== 4-Hydroxy-2-oxoglutaric acid ==

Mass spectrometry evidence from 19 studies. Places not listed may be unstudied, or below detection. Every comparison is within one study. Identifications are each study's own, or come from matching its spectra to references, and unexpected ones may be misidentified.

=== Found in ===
- blood plasma (Homo sapiens) — 9 studies
- mother bulb (Corydalis yanhusuo) — 1 study
- son bulb (Corydalis yanhusuo) — 1 study
- amniotic fluid (Homo sapiens) — 1 study
- blood serum (Macaca fascicularis) — 1 study
- hepatic portal vein serum (Macaca fascicularis) — 1 study
- kidney cortex (Mus musculus) — 1 study
- liver (Mus musculus) — 1 study
- blood plasma (Mus musculus) — 1 study
- feces (Mus musculus) — 1 study
- fruit (Prunus armeniaca) — 1 study
- blood plasma (Rattus norvegicus) — 1 study

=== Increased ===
- phloem of green ash (Fraxinus pennsylvanica) trees infested by emerald ash borer, sampled in a natural forest; infested gallery phloem vs adjacent uninfested phloem: 11× (n=4)
- phloem of white ash (Fraxinus americana) trees infested by emerald ash borer, sampled in a natural forest; infested gallery phloem vs adjacent uninfested phloem: 5× (n=4)

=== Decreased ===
- plasma of patients with COVID-19; during COVID-19 vs before COVID-19 diagnosis: 1.5× (n=86)